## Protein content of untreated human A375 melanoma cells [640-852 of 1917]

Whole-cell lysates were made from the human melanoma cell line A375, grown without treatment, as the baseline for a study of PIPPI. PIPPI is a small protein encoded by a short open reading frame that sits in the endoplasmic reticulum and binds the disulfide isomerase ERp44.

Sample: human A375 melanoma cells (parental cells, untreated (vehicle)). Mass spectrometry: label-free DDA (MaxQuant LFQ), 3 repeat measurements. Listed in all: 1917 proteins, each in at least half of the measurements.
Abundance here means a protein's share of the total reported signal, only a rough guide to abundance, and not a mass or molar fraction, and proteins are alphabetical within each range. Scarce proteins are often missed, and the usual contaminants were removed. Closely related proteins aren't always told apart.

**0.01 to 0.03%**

| gene | name |
| --- | --- |
| ABHD14B | Putative protein-lysine deacylase ABHD14B |
| ACAT1 | Acetyl-CoA acetyltransferase, mitochondrial |
| ACTR1A | Alpha-centractin |
| ACTR2 | Actin-related protein 2 |
| AIFM1 | Apoptosis-inducing factor 1, mitochondrial |
| AIMP2 | Aminoacyl tRNA synthase complex-interacting multifunctional protein 2 |
| AIP | AH receptor-interacting protein |
| AKR1B1 | Aldo-keto reductase family 1 member B1 |
| ALDH18A1 | Delta-1-pyrroline-5-carboxylate synthase |
| AP2B1 | AP-2 complex subunit beta |
| APMAP | Adipocyte plasma membrane-associated protein |
| APRT | Adenine phosphoribosyltransferase |
| ARCN1 | Coatomer subunit delta |
| ARF4 | ADP-ribosylation factor 4 |
| ARHGEF1 | Rho guanine nucleotide exchange factor 1 |
| ARPC2 | Actin-related protein 2/3 complex subunit 2 |
| ATAD3A/ATAD3B | ATPase family AAA domain-containing protein 3A |
| ATOX1 | Copper transport protein ATOX1 |
| ATP5F1D | ATP synthase F(1) complex subunit delta, mitochondrial |
| BCAP31 | B-cell receptor-associated protein 31 |
| CAPS | Calcyphosin |
| CAPZA2 | F-actin-capping protein subunit alpha-2 |
| CBX5 | Chromobox protein homolog 5 |
| CD59 | CD59 glycoprotein |
| CDV3 | Protein CDV3 homolog |
| CHD4 | Chromodomain-helicase-DNA-binding protein 4 |
| CLNS1A | Methylosome subunit pICln |
| CNP | 2',3'-cyclic-nucleotide 3'-phosphodiesterase |
| COX4I1 | Cytochrome c oxidase subunit 4 isoform 1, mitochondrial |
| COX5A | Cytochrome c oxidase subunit 5A, mitochondrial |
| CSDE1 | Cold shock domain-containing protein E1 |
| CSNK2B | Casein kinase II subunit beta |
| CSPG4 | Chondroitin sulfate proteoglycan 4 |
| CSTB | Cystatin-B |
| CT45A2/CT45A9/CT45A8/… | Cancer/testis antigen family 45 member A2 |
| CTNNB1 | Catenin beta-1 |
| CTSB | Cathepsin B |
| CTSD | Cathepsin D |
| CYB5B | Cytochrome b5 type B |
| DBI | Acyl-CoA-binding protein |
| DBNL | Drebrin-like protein |
| DCPS | m7GpppX diphosphatase |
| DCTN2 | Dynactin subunit 2 |
| DDX18 | ATP-dependent RNA helicase DDX18 |
| DEK | Protein DEK |
| DLST | Dihydrolipoyllysine-residue succinyltransferase component of 2-oxoglutarate dehydrogenase complex, mitochondrial |
| DNAH3 | Dynein axonemal heavy chain 3 |
| DNAJC7 | DnaJ homolog subfamily C member 7 |
| DNM1L | Dynamin-1-like protein |
| DSTN | Destrin |
| DYNLL1 | Dynein light chain 1, cytoplasmic |
| EBNA1BP2 | Probable rRNA-processing protein EBP2 |
| ECH1 | Delta(3,5)-Delta(2,4)-dienoyl-CoA isomerase, mitochondrial |
| EIF1AX/EIF1AY | Eukaryotic translation initiation factor 1A, X-chromosomal |
| EIF2A | Eukaryotic translation initiation factor 2A |
| EIF3H | Eukaryotic translation initiation factor 3 subunit H |
| EIF3M | Eukaryotic translation initiation factor 3 subunit M |
| EIF5B | Eukaryotic translation initiation factor 5B |
| ELOC | Elongin-C |
| EPB41L2 | Band 4.1-like protein 2 |
| EPHA2 | Ephrin type-A receptor 2 |
| ERO1A | ERO1-like protein alpha |
| ESYT1 | Extended synaptotagmin-1 |
| EWSR1 | RNA-binding protein EWS |
| FAF2 | FAS-associated factor 2 |
| FKBP10 | Peptidyl-prolyl cis-trans isomerase FKBP10 |
| FUBP3 | Far upstream element-binding protein 3 |
| GALE | UDP-glucose 4-epimerase |
| GBE1 | 1,4-alpha-glucan-branching enzyme |
| GCN1 | Stalled ribosome sensor GCN1 |
| GNAS | Guanine nucleotide-binding protein G(s) subunit alpha isoforms short |
| GNB1 | Guanine nucleotide-binding protein G(I)/G(S)/G(T) subunit beta-1 |
| GNL3 | Guanine nucleotide-binding protein-like 3 |
| GPRC5A | Retinoic acid-induced protein 3 |
| GTF2I | General transcription factor II-I |
| GTPBP4 | GTP-binding protein 4 |
| HADHB | Trifunctional enzyme subunit beta, mitochondrial |
| HDAC1 | Histone deacetylase 1 |
| HK2 | Hexokinase-2 |
| HMGA1 | High mobility group protein HMG-I/HMG-Y |
| HMGB2 | High mobility group protein B2 |
| HSD17B10 | 3-hydroxyacyl-CoA dehydrogenase type-2 |
| HSD17B4 | Peroxisomal multifunctional enzyme type 2 |
| IDH3A | Isocitrate dehydrogenase [NAD] subunit alpha, mitochondrial |
| IGF2BP1 | Insulin-like growth factor 2 mRNA-binding protein 1 |
| IPO7 | Importin-7 |
| ITGA6 | Integrin alpha-6 |
| ITGB1 | Integrin beta-1 |
| KPNA4 | Importin subunit alpha-3 |
| KTN1 | Kinectin |
| LAMC1 | Laminin subunit gamma-1 |
| LARP1 | La-related protein 1 |
| LMAN2 | Vesicular integral-membrane protein VIP36 |
| LRRC47 | Leucine-rich repeat-containing protein 47 |
| LRRFIP1 | Leucine-rich repeat flightless-interacting protein 1 |
| LUC7L2/FMC1 | Putative RNA-binding protein Luc7-like 2 |
| M6PR | Cation-dependent mannose-6-phosphate receptor |
| MAPRE1 | Microtubule-associated protein RP/EB family member 1 |
| MARS1 | Methionine--tRNA ligase, cytoplasmic |
| MCAM | Cell surface glycoprotein MUC18 |
| MCFD2 | Multiple coagulation factor deficiency protein 2 |
| MCM3 | DNA replication licensing factor MCM3 |
| MCM4 | DNA replication licensing factor MCM4 |
| MCM5 | DNA replication licensing factor MCM5 |
| MCM6 | DNA replication licensing factor MCM6 |
| MRPL12 | Large ribosomal subunit protein bL12m |
| MRTO4 | mRNA turnover protein 4 homolog |
| MTDH | Protein LYRIC |
| MTHFD2 | Bifunctional methylenetetrahydrofolate dehydrogenase/cyclohydrolase, mitochondrial |
| MYG1 | MYG1 exonuclease |
| NAP1L4 | Nucleosome assembly protein 1-like 4 |
| NCOA5 | Nuclear receptor coactivator 5 |
| NUDT5 | ADP-sugar pyrophosphatase |
| OAT | Ornithine aminotransferase, mitochondrial |
| OLA1 | Obg-like ATPase 1 |
| PABPC4 | Polyadenylate-binding protein 4 |
| PAFAH1B1 | Platelet-activating factor acetylhydrolase IB subunit beta |
| PAGE2/PAGE2B | P antigen family member 2 |
| PCMT1 | Protein-L-isoaspartate(D-aspartate) O-methyltransferase |
| PDAP1 | 28 kDa heat- and acid-stable phosphoprotein |
| PDCD5 | Programmed cell death protein 5 |
| PDHA1 | Pyruvate dehydrogenase E1 component subunit alpha, somatic form, mitochondrial |
| PDHB | Pyruvate dehydrogenase E1 component subunit beta, mitochondrial |
| PEA15 | Astrocytic phosphoprotein PEA-15 |
| PFAS | Phosphoribosylformylglycinamidine synthase |
| PFDN2 | Prefoldin subunit 2 |
| PFDN5 | Prefoldin subunit 5 |
| PFDN6 | Prefoldin subunit 6 |
| PLAA | Phospholipase A-2-activating protein |
| PLOD3 | Multifunctional procollagen lysine hydroxylase and glycosyltransferase LH3 |
| PLS3 | Plastin-3 |
| PNP | Purine nucleoside phosphorylase |
| PPME1 | Protein phosphatase methylesterase 1 |
| PPP1CB | Serine/threonine-protein phosphatase PP1-beta catalytic subunit |
| PPP2R2A | Serine/threonine-protein phosphatase 2A 55 kDa regulatory subunit B alpha isoform |
| PRDX4 | Peroxiredoxin-4 |
| PSMB2 | Proteasome subunit beta type-2 |
| PSMB5 | Proteasome subunit beta type-5 |
| PSMB6 | Proteasome subunit beta type-6 |
| PSMD4 | 26S proteasome non-ATPase regulatory subunit 4 |
| PTMS | Parathymosin |
| PXN | Paxillin |
| RAB14 | Ras-related protein Rab-14 |
| RAB2A | Ras-related protein Rab-2A |
| RAB6A | Ras-related protein Rab-6A |
| RAC1/RAC3/RAC2 | Ras-related C3 botulinum toxin substrate 1 |
| RANGAP1 | Ran GTPase-activating protein 1 |
| RAP1B/RAP1A/RAP1BL | Ras-related protein Rap-1b |
| RCN2 | Reticulocalbin-2 |
| RPA1 | Replication protein A 70 kDa DNA-binding subunit |
| RPL21 | Large ribosomal subunit protein eL21 |
| RPL34 | Large ribosomal subunit protein eL34 |
| RPL36A | Large ribosomal subunit protein eL42 |
| RPL38 | Large ribosomal subunit protein eL38 |
| RPS23 | Small ribosomal subunit protein uS12 |
| RRP12 | RRP12-like protein |
| SAFB2 | Scaffold attachment factor B2 |
| SAR1A | Small COPII coat GTPase SAR1A |
| SBDS | Ribosome maturation protein SBDS |
| SEC22B | Vesicle-trafficking protein SEC22b |
| SF3A3 | Splicing factor 3A subunit 3 |
| SF3B4 | Splicing factor 3B subunit 4 |
| SFN | 14-3-3 protein sigma |
| SFXN1 | Sideroflexin-1 |
| SH3GL1 | Endophilin-A2 |
| SH3KBP1 | SH3 domain-containing kinase-binding protein 1 |
| SLC25A3 | Solute carrier family 25 member 3 |
| SLC7A5 | Large neutral amino acids transporter small subunit 1 |
| SNRNP70 | U1 small nuclear ribonucleoprotein 70 kDa |
| SNRPA | U1 small nuclear ribonucleoprotein A |
| SNRPC | U1 small nuclear ribonucleoprotein C |
| SNRPE | Small nuclear ribonucleoprotein E |
| SNU13 | NHP2-like protein 1 |
| SRP14 | Signal recognition particle 14 kDa protein |
| SRP68 | Signal recognition particle subunit SRP68 |
| SRP72 | Signal recognition particle subunit SRP72 |
| SRP9 | Signal recognition particle 9 kDa protein |
| SRPRA | Signal recognition particle receptor subunit alpha |
| SRPRB | Signal recognition particle receptor subunit beta |
| SRRT | Serrate RNA effector molecule homolog |
| SRSF10 | Serine/arginine-rich splicing factor 10 |
| SRSF7 | Serine/arginine-rich splicing factor 7 |
| SSR1 | Translocon-associated protein subunit alpha |
| SSR4 | Translocon-associated protein subunit delta |
| STAU1 | Double-stranded RNA-binding protein Staufen homolog 1 |
| SUCLG2 | Succinate--CoA ligase [GDP-forming] subunit beta, mitochondrial |
| SUMO2/SUMO4/SUMO3 | Small ubiquitin-related modifier 2 |
| TARDBP | TAR DNA-binding protein 43 |
| TFG | Protein TFG |
| TFRC | Transferrin receptor protein 1 |
| THRAP3 | Thyroid hormone receptor-associated protein 3 |
| TMED10 | Transmembrane emp24 domain-containing protein 10 |
| TMEM43 | Transmembrane protein 43 |
| TMSB4X | Thymosin beta-4 |
| TOMM22 | Mitochondrial import receptor subunit TOM22 homolog |
| TOMM34 | Mitochondrial import receptor subunit TOM34 |
| TRA2B | Transformer-2 protein homolog beta |
| TRIM25 | E3 ubiquitin/ISG15 ligase TRIM25 |
| TRMT112 | Multifunctional methyltransferase subunit TRM112-like protein |
| TWF1 | Twinfilin-1 |
| TXNDC17 | Thioredoxin domain-containing protein 17 |
| UBE2D3/UBE2D2 | Ubiquitin-conjugating enzyme E2 D3 |
| UBE2I | SUMO-conjugating enzyme UBC9 |
| UBE2K | Ubiquitin-conjugating enzyme E2 K |
| UBQLN1 | Ubiquilin-1 |
| UBXN1 | UBX domain-containing protein 1 |
| UPF1 | Regulator of nonsense transcripts 1 |
| UQCRC2 | Cytochrome b-c1 complex subunit 2, mitochondrial |
| UQCRH | Cytochrome b-c1 complex subunit 6, mitochondrial |
| VBP1 | Prefoldin subunit 3 |
| VDAC2 | Non-selective voltage-gated ion channel VDAC2 |
| XRN2 | 5'-3' exoribonuclease 2 |
| YBX3 | Y-box-binding protein 3 |